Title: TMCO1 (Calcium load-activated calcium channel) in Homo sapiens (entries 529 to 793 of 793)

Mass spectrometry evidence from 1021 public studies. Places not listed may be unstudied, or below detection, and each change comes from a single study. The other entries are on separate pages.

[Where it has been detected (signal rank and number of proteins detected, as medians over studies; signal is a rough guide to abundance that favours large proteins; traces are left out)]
- prefrontal cortex [rank 3800 of 8500 (1 study)]
- AML cells [rank 3100 of 5800 (4 studies, 1400 to 3300)]
- iPSC-derived retinal pigment epithelium [rank 3600 of 7600 (1 study)]
- Burkitt lymphoma tumor [rank 2900 of 4900 (1 study)]
- HFFF-TERT fibroblasts (Homo sapiens with human cytomegalovirus) [rank 3500 of 7300 (1 study)]
- AsPC-1 cells [rank 3000 of 5300 (2 studies, 2500 to 3600)]
- nasal epithelium ALI culture [rank 2700 of 4300 (1 study)]
- pancreatic duct-like organoids [rank 2900 of 5000 (2 studies, 1900 to 4000)]
- mammary xenograft tumor (Homo sapiens with Mus musculus) [rank 3800 of 8100 (1 study)]
- Caco-2 cells (Homo sapiens with Severe acute respiratory syndrome coronavirus 2) [rank 3000 of 5200 (3 studies, 1900 to 3300)]
- bone marrow mesenchymal stem cells [rank 2600 of 4000 (3 studies, 550 to 4600)]
- RS4;11 cells [rank 3200 of 5800 (1 study)]
- granulosa cells [rank 2700 of 4000 (2 studies, 2200 to 3100)]
- parietal cortex [rank 2600 of 3700 (1 study)]
- Ewing sarcoma cells [rank 3600 of 7300 (1 study)]
- Panc 10.05 cells [rank 3100 of 5500 (1 study)]
- retinal pigment epithelium [rank 3600 of 7100 (1 study)]
- neuroblastoma cells [rank 2600 of 3800 (1 study)]
- lentoid bodies [rank 4000 of 8700 (1 study)]
- CD34+ hematopoietic stem/progenitor cells [rank 3600 of 7000 (1 study)]
- pancreatic neuroendocrine neoplasm [rank 3600 of 7000 (1 study)]
- MDA-MB-231-LM2 cells [rank 3200 of 5600 (1 study)]
- 1321N1 cells [rank 4500 of 11000 (1 study)]
- iPSC-derived neural cells [rank 3900 of 8300 (1 study)]
- stem cell-derived islets [rank 3000 of 4700 (1 study)]
- colon mucosa [rank 2900 of 4600 (2 studies, 2700 to 3200)]
- Merkel cell carcinoma xenograft tumor (Homo sapiens with Mus musculus) [rank 4500 of 11000 (1 study)]
- A-498 cells [rank 3700 of 7400 (1 study)]
- perirhinal cortex [rank 3100 of 4900 (1 study)]
- telencephalic organoids [rank 3400 of 5900 (1 study)]
- THP-1 macrophages (Homo sapiens with Vaccinia virus) [rank 3700 of 7200 (1 study)]
- iPSC-derived astrocytes (Homo sapiens with JC polyomavirus) [rank 3800 of 7600 (1 study)]
- MOLT-4 cells [rank 3300 of 5600 (2 studies, 3100 to 3500)]
- dental pulp stem cells [rank 2900 of 4400 (1 study)]
- entorhinal cortex [rank 3100 of 4800 (1 study)]
- ovarian clear cell carcinoma cells [rank 3500 of 6100 (1 study)]
- cardiac organoids [rank 3200 of 5200 (2 studies, 2500 to 3900)]
- D283 Med cells [rank 4300 of 9600 (1 study)]
- HFFF2 cells [rank 3600 of 6700 (1 study)]
- urinary bladder [rank 3000 of 4600 (1 study)]
- KCNR cells [rank 4200 of 8700 (1 study)]
- pancreatic tumor [rank 4100 of 8200 (2 studies, 4000 to 4300)]
- fibroblasts (Homo sapiens with Murine respirovirus) [rank 3900 of 7300 (1 study)]
- kidney tubular epithelial cells [rank 4400 of 9200 (1 study)]
- MCF7 and T47D cells [rank 3900 of 7400 (1 study)]
- GAMG cells [rank 3800 of 7000 (2 studies, 3100 to 4600)]
- embryoid bodies [rank 4500 of 9500 (1 study)]
- A375R cells [rank 3500 of 5600 (1 study)]
- synovial fibroblasts [rank 3600 of 6000 (1 study)]
- cancer cell lines [rank 3900 of 6900 (2 studies, 3800 to 4000)]
- hippocampus [rank 3500 of 5300 (1 study)]
- medulloblastoma [rank 4200 of 7700 (2 studies, 4100 to 4300)]
- T2 cells [rank 3300 of 4700 (1 study)]
- medulloblastoma tumor [rank 4400 of 8300 (1 study)]
- HFFF-TERT fibroblasts [rank 3600 of 5700 (1 study)]
- DKFZ-BT40 cells [rank 3700 of 5600 (1 study)]
- pancreatic stroma [rank 3600 of 5300 (1 study)]
- HFFF-TERT fibroblasts (Homo sapiens with Human betaherpesvirus 5) [rank 4100 of 7000 (2 studies, 4000 to 4200)]
- NALM-6 cells [rank 4500 of 8100 (1 study)]
- A549-hACE2 cells [rank 4000 of 6700 (1 study)]
- HFFF-TERT fibroblasts (Homo sapiens with Vaccinia virus) [rank 3800 of 5800 (1 study)]
- BJ-5ta cells [rank 4000 of 6400 (1 study)]
- A549-hACE2 cells (Homo sapiens with Severe acute respiratory syndrome coronavirus 2) [rank 4100 of 6700 (1 study)]
- MEL202 R625G-DEG cells [rank 4500 of 7900 (1 study)]
- fibroblasts (Homo sapiens with Human betaherpesvirus 5) [rank 4200 of 6900 (1 study)]
- K029A cells [rank 4100 of 6300 (1 study)]
- anterior lens capsule [rank 3800 of 5500 (1 study)]
- MAST109 cells [rank 4800 of 8700 (1 study)]
- iPSC-derived myoblasts [rank 3900 of 5700 (1 study)]
- osteosarcoma cells [rank 4400 of 7100 (1 study)]
- GP2d cells [rank 4300 of 6700 (1 study)]
- Mast97 cells [rank 5000 of 8700 (1 study)]
- 1BR3-hTERT cells [rank 4700 of 7400 (1 study)]
- cultured breast cell line [rank 4700 of 6900 (1 study)]
- giant cell tumor of bone cells [rank 4900 of 7000 (1 study)]
- KBM-7 cells [rank 5300 of 7500 (1 study)]
- NCI-H929 cells [rank 5600 of 8500 (1 study)]

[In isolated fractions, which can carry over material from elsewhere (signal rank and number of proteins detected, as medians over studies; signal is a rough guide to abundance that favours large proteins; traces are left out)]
- IMR-90 cells, soluble fraction [rank 330 of 7100 (1 study)]
- lung adenocarcinoma cell lines, membranes [rank 190 of 2200 (1 study)]
- IMR-90 cells, insoluble fraction [rank 360 of 7300 (1 study)]
- P493-6 cells, membranes [rank 240 of 2700 (1 study)]
- THP-1 macrophages, lipid droplets [rank 210 of 1600 (1 study)]
- HEK293 cells, mitochondria [rank 440 of 7000 (2 studies, 420 to 460)]
- HL-60 cells, nucleus [rank 240 of 1900 (1 study)]
- glioblastoma cells, mitochondria-associated membranes [rank 580 of 7500 (1 study)]
- HEK293T cells, mitochondria [rank 360 of 2800 (2 studies, 320 to 390)]
- A549 cells, early endosomes (Homo sapiens with Influenza A virus) [rank 630 of 7400 (1 study)]
- K562 cells, mitochondria insoluble fraction [rank 380 of 2700 (1 study)]
- HEK293T cells, SEC61b-positive ER membrane vesicles [rank 320 of 1700 (1 study)]
- HCT116 cells, nucleus [rank 550 of 4700 (1 study)]
- virions (Zaire ebolavirus with Homo sapiens) [rank 490 of 3300 (1 study)]
- K562 cells, mitochondria soluble fraction [rank 450 of 2200 (1 study)]
- SHEP21N cells, membranes [rank 550 of 3200 (1 study)]
- neuroblastoma xenograft, plasma membrane [rank 650 of 4400 (1 study)]
- A549 cells, late endosomes (Homo sapiens with Influenza A virus) [rank 840 of 7200 (1 study)]
- A549 cells, nucleus [rank 400 of 1500 (1 study)]
- induced pluripotent stem cells, mitochondria-enriched membranes [rank 590 of 3300 (1 study)]
- myeloma plasma cells, cell surface [rank 460 of 2000 (1 study)]
- SK-BR-3 cells, membranes [rank 520 of 2500 (1 study)]
- SK-N-AS cells, plasma membrane [rank 700 of 4400 (1 study)]
- DOK cells, migrasomes [rank 520 of 2300 (1 study)]
- HEK293T cells, REEP5-positive ER membrane vesicles [rank 670 of 3700 (1 study)]
- 16HBE14o- cells, microvesicles [rank 740 of 3800 (1 study)]
- rhabdomyosarcoma cells, membranes [rank 830 of 4500 (1 study)]
- NCCIT cells, membranes [rank 760 of 3400 (1 study)]
- MRC-5 cells, membranes [rank 690 of 2800 (1 study)]
- IMR-5 cells, plasma membrane [rank 890 of 4500 (1 study)]
- Kelly cells, plasma membrane [rank 780 of 3400 (1 study)]
- RS4;11 cells, cell surface [rank 700 of 2600 (1 study)]
- MDA-MB-231 cells, membranes [rank 920 of 4300 (1 study)]
- HEK293F cells, cytoplasm [rank 1100 of 5700 (1 study)]
- U2OS cells, chromatin [rank 800 of 3100 (1 study)]
- umbilical vein endothelial cells, mitochondria (Homo sapiens with Acinetobacter baumannii) [rank 740 of 2600 (1 study)]
- RPMI 8226 cells, cell surface [rank 870 of 3400 (1 study)]
- SH-SY5Y cells, plasma membrane [rank 1000 of 4600 (1 study)]
- AMO-1 cells, cell surface [rank 860 of 3300 (1 study)]
- liver, microsomes [rank 950 of 3800 (1 study)]
- SK-N-BE(2)-C cells, plasma membrane [rank 1100 of 4900 (1 study)]
- PNT2 cells, membranes [rank 890 of 3000 (1 study)]
- hippocampus, RIPA buffer extract [rank 1100 of 4200 (1 study)]
- HEK293F cells, microsomes [rank 1100 of 3500 (1 study)]
- MDA-MB-231 cells, nucleus [rank 1200 of 4600 (1 study)]
- HEK293F cells, nucleus [rank 1300 of 5100 (1 study)]
- foreskin fibroblasts, cytoplasm [rank 1500 of 5900 (1 study)]
- Huh7 cells, cytoplasm [rank 1700 of 5700 (1 study)]
- metastatic melanoma tissue, extracellular vesicles [rank 1800 of 6000 (1 study)]

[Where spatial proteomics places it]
- endoplasmic reticulum [Flp-In 293 cells, U2OS cells, liver, HEK293 cells, THP-1 cells, iNeurons, A549 cells]

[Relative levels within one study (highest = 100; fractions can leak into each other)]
- upper aerodigestive tract cancer cell lines 100, central nervous system cancer cell lines 87, liver cancer cell lines 85, biliary tract cancer cell lines 81, down to haematopoietic and lymphoid cancer cell lines 36
- HCC70 cells 100, HCC1937 cells 84, SK-BR-3 cells 81, BT-549 cells 79, down to HCC1569 cells 28
- HCC1419 cells 100, BT-20 cells 89, HCC1143 cells 65, HCC38 cells 63, down to CAL-51 cells 45
- hepatocytes 100, Kupffer cells 45, hepatic stellate cells 25, liver sinusoidal endothelial cells 17
- HT-29 cells 100, induced pluripotent stem cells 52, RKO cells 48
- RS4;11 cells cell surface 100, BV-173 cells cell surface 36, EBV B lymphoblastoid cells cell surface 31, SEM cells cell surface 18, down to REH cells cell surface 8
- HL-60 cells 100, PL-21 cells 86, U-937 cells 74, PLB-985 cells 71, down to RS4;11 cells 19
- SK-MEL-3 cells 100, RPMI-7951 cells 57, SH-4 cells 49, SK-MEL-1 cells 44, down to A375 cells 20
- SU.86.86 cells 100, COR-L24 cells 79, TT cells 77, KYSE-270 cells 43
- SK-BR-3 cells membranes 100, PNT2 cells membranes 60, Caco-2 cells membranes 37
- CAL-33 cells 100, SK-N-AS cells 54, Jurkat cells 43, HEK293T cells 38
- pelvis 100, vertebra 56, skull 37
- HuH-1 cells 100, PLC/PRF/5 cells 79, Hep3B cells 75, HuH-6 cells 73, down to SNU-182 cells 27
- SW1990 cells 100, PANC-1 cells 97, Panc 10.05 cells 87, AsPC-1 cells 78, down to HPAC cells 16
- RKO cells 100, HepG2 cells 65, A549 cells 55, MCF7 cells 45, down to HEK293 cells 5
- HuH-1 cells 100, PLC/PRF/5 cells 79, Hep3B cells 75, Huh-6 cells 73, down to PH5CM-LTb1 cells 24
- SH-SY5Y cells 100, NLF cells 50
- GIN8 cells membranes 100, GIN31 cells membranes 88, astrocytes membranes 51, GIN28 cells membranes 45
- OVSAHO cells 100, JHOC-5 cells 62, CaOV3 cells 54, NIH:OVCAR-3 cells 48, down to A2780 cells 24
- gastric tumor tissue 100, gastric tumor stroma 37, gastric tumor tissue immune cells 34
- fractions of HEK293T cells: REEP5-positive ER membrane vesicles 100, microsomes 13, whole 5
- fractions of HEK293T cells: SEC61b-positive ER membrane vesicles 100, microsomes 14, whole 6
- fractions of MDA-MB-231 cells: large extracellular vesicles 100, motile vesicles 99, blebbisomes 94, small extracellular vesicles 3

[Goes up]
- human 22Rv1 prostate cancer cells | PeS-9 (4 µM, 48 h) vs DMSO vehicle | 1.5-fold (n=3)
- human A375 melanoma cells | auranofin vs untreated control | 1.6-fold (n=3)
- adrenal gland tissue from children | adrenocortical tumour vs normal adrenal tissue | 2-fold (n=32)
- human ASC/TERT1 adipose-derived mesenchymal stem cells carrying an empty vector | osteogenic induction for 14 days vs growth medium (day 0), mock control cells | 3.7-fold (n=3)
- primary human brain astrocytes cultured from healthy cortical tissue | HIV-1 and SARS-CoV-2 co-infection vs mock | 1.3-fold (n=3)
- primary B cells isolated from human peripheral blood and cultured | EBV infection (4 days) vs uninfected | 1.9-fold (n=3)
- primary B cells isolated from human peripheral blood and cultured | EBV infection (7 days) vs uninfected | 2-fold (n=3)
- primary B cells isolated from human peripheral blood and cultured | EBV infection (14 days) vs uninfected | 2.3-fold (n=3)
- primary B cells isolated from human peripheral blood and cultured | EBV infection (28 days) vs uninfected | 2.4-fold (n=3)
- human bone marrow-derived mesenchymal stromal cells expanded in culture | adipogenic differentiation (14 days) vs undifferentiated | 2.3-fold (n=5)
- surgically resected breast tissue from patients with triple-negative breast cancer | triple-negative breast tumor vs matched adjacent non-tumor tissue | 2.6-fold (n=9)
- brain microvessels isolated from post-mortem human cortex | development group (neonates and infants) vs children and adults | 2.1-fold (n=10)
- extracellular vesicles isolated from the interstitium of human colon tissue | colon tumour vs non-tumour mucosa | 2.7-fold (n=10)
- colon tissue from colorectal cancer patients | colorectal cancer tumor vs adjacent normal tissue | 1.7-fold (n=45)
- colorectal carcinoma tissue vs colorectal adenoma tissue | colorectal cancer vs adenoma | 1.7-fold (n=30)
- cultured human cells | covalent PIN1 inhibitor CL41 vs DMSO | 1.4-fold (n=2)
- cultured human cells | covalent PIN1 inhibitor CL71 vs DMSO | 1.3-fold (n=2)
- adipocytes differentiated in culture from stromal vascular fraction cells of human subcutaneous adipose tissue | rosiglitazone vs solvent control | 3.2-fold (n=7)
- pan-cytokeratin-positive keratinocytes laser-microdissected from FFPE skin biopsies of people | toxic epidermal necrolysis vs healthy skin | 2-fold (n=5)
- FACS-sorted erythroid cells from in vitro differentiation of human CD34+ hematopoietic stem and progenitor cells | polychromatophilic stage vs late basophilic stage | 1.6-fold (n=4)
- laser-microdissected epithelial cells from human fallopian tube lesions and high-grade serous carcinoma | STIL vs FOXJ1-negative epithelium | 1.8-fold (n=8)
- laser-microdissected epithelial cells from human fallopian tube lesions and high-grade serous carcinoma | invasive carcinoma vs FOXJ1-negative epithelium | 2.3-fold (n=6)
- human HAP1 wild-type cells | IFNγ vs untreated | 1.7-fold (n=3)
- human HCT116 colorectal carcinoma cells | auranofin vs untreated control | 2.3-fold (n=3)
- human HEK293T cells | MG132 vs DMSO in complete medium | 2.6-fold (n=4)
- human HEK293T cells | MG132 vs DMSO in cysteine-free medium | quantified only in MG132 cys-free (n=4)
- immature hepatocytes (day 16 of differentiation) derived from human embryonic stem cells | HNF4A DNA-binding domain deletion vs wild type, at day 16 | 1.7-fold (n=4)
- human HFF-1 foreskin fibroblasts | HCMV infection (72 h) vs mock, in wild-type cells | 1.5-fold (n=4)
- human HFF-1 foreskin fibroblasts | HCMV infection (72 h) vs mock, in ZAP knockout cells | 1.9-fold (n=4)
- human HMC3 microglial cells | Torin2 (24 h) vs DMSO | 1.5-fold (n=3)
- human HT-1080 fibrosarcoma cells | RSL3 vs vehicle (DMSO) | 1.5-fold (n=3)
- human HT-1080 cells | PSTK knockout vs wild type, both treated with BSO | 1.5-fold (n=5)
- human Huh7 hepatoma cells | MERS-CoV infection (24 h) vs mock | 1.6-fold (n=3)
- polysomes isolated from human Huh7 cells | poliovirus (4 h) vs mock | 1.7-fold (n=3)
- proliferative early-passage human IMR90 lung fibroblasts | Inflachromene (5 days) vs untreated | 2.3-fold (n=3)
- induced hepatocytes differentiated from human iPSCs in culture vs human induced pluripotent stem cells | induced hepatocytes vs iPSCs, both control | 1.9-fold (n=5)
- laser-microdissected inner epidermis (excluding stratum corneum) of human skin biopsies | lesional psoriasis skin vs healthy control skin | 1.9-fold (n=8)
- human iPSC-derived cardiomyocytes | day 60 vs day 5 of maturation, wild type | 3.4-fold (n=3)
- human iPSC-derived endothelial cells vs human induced pluripotent stem cells | iPSC-derived endothelial cells (day 21) vs undifferentiated iPSCs | 1.7-fold (n=3)
- human Ff-I01 iPSCs differentiated into hepatocyte-like cells in 2D culture | day 4 of differentiation vs day 0 iPSCs | 3.7-fold (n=2)
- human Ff-I01 iPSCs differentiated into hepatocyte-like cells in 2D culture | day 7 of differentiation vs day 0 iPSCs | 5.2-fold (n=3)
- human Ff-I01 iPSCs differentiated into hepatocyte-like cells in 2D culture | day 9 of differentiation vs day 0 iPSCs | 3.9-fold (n=3)
- human Ff-I01 iPSCs differentiated into hepatocyte-like cells in 2D culture | day 11 of differentiation vs day 0 iPSCs | 3.2-fold (n=3); this study has 3 more such comparisons
- liver tissue of patients with metastatic colorectal cancer vs colon tissue of patients with metastatic colorectal cancer | liver metastasis vs normal adjacent colon mucosa | 2.1-fold (n=4)
- immune cell-depleted cell pellets (tumor, hepatocyte and stromal cells) from liver tissue of patients with hepatocellular carcinoma | hepatocellular carcinoma tumor vs adjacent non-tumorous liver | 1.8-fold (n=29)
- human LNCaP cells grown in charcoal-stripped serum medium | 10 nM R1881 vs ethanol vehicle | 1.7-fold (n=3)
- human LNCaP cells | compound T (48 h) vs DMSO | 1.8-fold (n=3)
- lung tissue of non-small cell lung cancer patients | lung tumor vs normal tumor-adjacent tissue | 1.6-fold (n=25)
- human MCF7 breast cancer cells | long-term estrogen-deprived (LTED) vs parental, both serum-starved and unstimulated | 1.6-fold (n=3)
- human MCF7 breast cancer cells | long-term estrogen deprivation vs parental regular medium | 1.5-fold (n=3)
- human MDA-MB-231 triple-negative breast cancer cells | cisplatin-resistant vs cisplatin-sensitive | 1.7-fold (n=3)
- human pancreatic ductal adenocarcinoma cells | JWJ-01-306 (5 days) vs DMSO | 1.5-fold (n=3)
- pancreatic cells differentiated in vitro from human embryonic stem cell line HUES8 | day 59 duct-like organoids vs day 13 pancreatic progenitors | 1.5-fold (n=3)
- human PaTu-8988T pancreatic cancer cells | 5 uM brequinar (24 h) vs DMSO | 1.3-fold (n=3)
- human PC3 cells | compound T (48 h) vs DMSO | 2.7-fold (n=3)
- human PC3 prostate cancer cells | 10 µM KBU2046 (72 h) vs DMSO vehicle | 2.1-fold (n=3)
- laser-microdissected cells from formalin-fixed prostate tissue of a patient with signet ring cell carcinoma | signet ring carcinoma cells vs non-cancerous epithelial cells | 2.3-fold (n=3)
- human ReNcell neural stem cells differentiated into neurons | day 18 vs day 0 of neuronal induction, 3D culture | 1.4-fold (n=2)
- human RPE1 cells arrested in G1 with palbociclib | palbociclib alone (enlarged) vs palbociclib plus Torin1 for 6 days | 1.5-fold (n=3)
- human RPE1 cells arrested in G1 with palbociclib | enlarged cells vs contact-inhibited cells, both in palbociclib for 6 days | 1.7-fold (n=3)
- in vitro differentiated human SGBS adipocytes | 10 µM TBBPA vs DMSO (8 days) | 2-fold (n=4)
- human SH-SY5Y neuroblastoma cells | retinoic acid in 10% FBS for 6 days vs undifferentiated | 2.3-fold (n=3)
- human SH-SY5Y neuroblastoma cells | differentiation for 10 days vs undifferentiated, wild type | 1.6-fold (n=3)
- patient-derived SU-DIPGXIII diffuse midline glioma cells | FB23-2 (8 µM, 24 h) vs DMSO | 2.5-fold (n=3)
- PMA-differentiated human THP-1 macrophages vs human THP-1 cells | PMA-differentiated M0 macrophages vs undifferentiated THP-1 monocytes | 2.4-fold (n=3)
- human U1 promonocytic cells latently infected with HIV-1 | DON vs untreated | 1.3-fold (n=3)
- human U1 promonocytic cells latently infected with HIV-1 | DON plus prostratin vs untreated | 1.4-fold (n=3)
- human UM-Chor1 chordoma cells expressing Cas9 | TBXT-inhibiting DARPin D4 vs control DARPin E3_5, both with non-targeting sgRNA | 1.7-fold (n=3)
- human UM-Chor1 chordoma cells expressing Cas9 | TBXT-inhibiting DARPin D4 vs control DARPin E3_5, both with IGFBP3 knockout | 1.5-fold (n=3)

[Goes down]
- human 22Rv1 prostate cancer cells vs human RWPE-1 benign prostate epithelial cells | 22Rv1 prostate cancer cells vs benign RWPE-1 cells, both in MEM | 2.9-fold (n=3)
- human A375 melanoma cells | gemcitabine (20 nM, 24 h) vs untreated | 1.9-fold (n=3)
- chromatin fraction of human BLaER1 cells | 24 h after induction vs uninduced, both DMSO vehicle | 1.6-fold (n=3)
- human HT-29 colorectal adenocarcinoma cells | 25 µM mitragynine (24 h) vs DMSO vehicle | 1.7-fold (n=5)
- H9 human embryonic stem cells differentiating into induced neurons by NGN2 induction | day 4 vs day 0 of neuronal differentiation | 1.5-fold (n=2)
- H9 human embryonic stem cells differentiating into induced neurons by NGN2 induction | day 6 vs day 0 of neuronal differentiation | 1.5-fold (n=2)
- H9 human embryonic stem cells differentiating into induced neurons by NGN2 induction | day 10 vs day 0 of neuronal differentiation | 1.4-fold (n=2)
- H9 human embryonic stem cells differentiating into induced neurons by NGN2 induction | day 12 vs day 0 of neuronal differentiation | 1.4-fold (n=2)
- human KGN granulosa tumor cells | PUM2 siRNA vs non-targeting siRNA | 1.7-fold (n=3)
- formalin-fixed paraffin-embedded liver tissue from patients with hepatocellular carcinoma | lymphocyte-rich hepatocellular carcinoma vs adjacent normal tissue | quantified only in adjacent normal (n=13)
- human LNCaP prostate cancer cells vs human RWPE-1 benign prostate epithelial cells | LNCaP prostate cancer cells vs benign RWPE-1 cells, both in MEM | 2.5-fold (n=3)
- human MDA-MB-231 breast cancer cells | NEDD4 siRNA knockdown vs control siRNA | 1.4-fold (n=3)
- primary human monocyte-derived macrophages differentiated in vitro from blood CD14+ monocytes | M2c (M-CSF, then IL-10) vs M1 (GM-CSF, then LPS and IFN-γ) | 2.2-fold (n=4)
- formalin-fixed paraffin-embedded pancreas tissue from people | pancreatoblastoma vs normal | 2-fold (n=9)
- human PC3 prostate cancer cells vs human RWPE-1 benign prostate epithelial cells | PC3 prostate cancer cells vs benign RWPE-1 cells, both in MEM | 1.7-fold (n=3)
- human U251 glioblastoma cells under continuous temozolomide treatment | temozolomide for 6 days vs untreated | 2.6-fold (n=5)
- chromatin fraction of human U2OS cells | H2O2 (60 min) vs untreated | 1.7-fold (n=4)
- tissue-engineered human veins | reconditioning with whole blood vs decellularized | 1.5-fold (n=15)

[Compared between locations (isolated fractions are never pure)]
- extracellular vesicles isolated by density gradient from postmortem brain tissue of individuals with Alzheimer's disease | density fraction 4 (endo-lysosomal-enriched EVs) vs fraction 1 (plasma membrane-enriched EVs) | 2.8-fold higher (n=8)
- archival FFPE triple-negative breast cancer tissue, laser-microdissected cellular neighborhoods | immune-enriched vs tumor-enriched cellular neighborhood | 1.6-fold higher (n=4)
- Homo sapiens CD4+ T cells | membrane/organelle fraction vs cytosol, resting cells | 5.3-fold higher (n=3)
- Homo sapiens | CD8+ T cells vs B cells | 2.5-fold higher (n=4)
- cortical brain tissue of healthy adult humans | isolated cerebral vessels vs bulk cortical tissue | 13-fold higher (n=4)
- Homo sapiens | tumor cell regions vs cancer-associated fibroblast regions | 2.7-fold higher (n=3)
- Homo sapiens HBMEC/ciB cells | plasma membrane vs crude membrane in HBMEC/ciB cells | 1.6-fold lower (n=3)
- human HEK293T cells expressing cleavable epitope-tagged REEP5 | microsomes vs cell lysate | 2.3-fold higher (n=3)
- human HEK293T cells expressing cleavable epitope-tagged SEC61b | microsomes vs cell lysate | 2.1-fold higher (n=3)
- Homo sapiens | hepatic stellate cells vs hepatocytes | 3.7-fold lower (n=3)
- Homo sapiens | HepG2 cells vs PH5CH hepatocytes | 1.6-fold higher (n=3)
- Homo sapiens | HT-29 cells vs iPSCs | 1.9-fold higher (n=3)
- Homo sapiens | Huh-7 Lunet hepatoma cells vs HEK293 cells | 2.3-fold higher (n=4)
- Homo sapiens | KURAMOCHI vs OVSAHO cells | 2.7-fold lower (n=6)
- Homo sapiens | KURAMOCHI vs CAOV3 cells | 1.6-fold lower (n=6)
- Homo sapiens | liver sinusoidal endothelial cells vs hepatocytes | 5.3-fold lower (n=3)
- extracellular vesicles from human MDA-MB-231 breast cancer cells | MoVes vs small EVs | 28-fold higher (n=3)
- human neural stem cells | nucleus vs cytosol | 1.5-fold higher (n=4)
- Homo sapiens | islets vs exocrine tissue, non-pregnant | 2.3-fold lower (n=6)
- Homo sapiens cell surface | RS4;11 B-ALL cells vs EBV B lymphoblastoid cells | 3.1-fold higher (n=3)
- Homo sapiens | skull vs pelvis | 2.4-fold lower (n=15)

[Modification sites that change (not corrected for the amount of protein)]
- S111 phosphorylation (Q9UM00): human A549 cells | HBSS starvation (1 h) vs fed DMEM | 2.1-fold lower (n=6)
- S111 phosphorylation (Q9UM00): human OVCAR5 ovarian cancer cells | cisplatin for 24 h vs untreated, V5-CT45 cells | 1.8-fold lower (n=4)
- S111 phosphorylation (Q9UM00): human retinal pigment epithelial cells | okadaic acid vs untreated | 3.5-fold higher (n=3)
- S111 phosphorylation (Q9UM00): human SW-480 colorectal adenocarcinoma cells | LB-100 (4 µM, 12 h) vs untreated | 2.3-fold higher (n=4)
- S111 phosphorylation (Q9UM00): human SW837 colorectal cancer cells | MRTX1257 (72 h) vs DMSO | 1.5-fold lower (n=4)
- S239 phosphorylation (Q9UM00): human pancreatic ductal adenocarcinoma cells | copanlisib plus subasumstat (24 h) vs vehicle control (24 h) | 1.8-fold higher (n=3)
- S48 phosphorylation (J3KS45): human RPE-1 retinal pigment epithelial cells | kinase-dead DYRK1A(K188R)-SFB vs wild-type DYRK1A-SFB overexpression | 2.1-fold higher (n=4)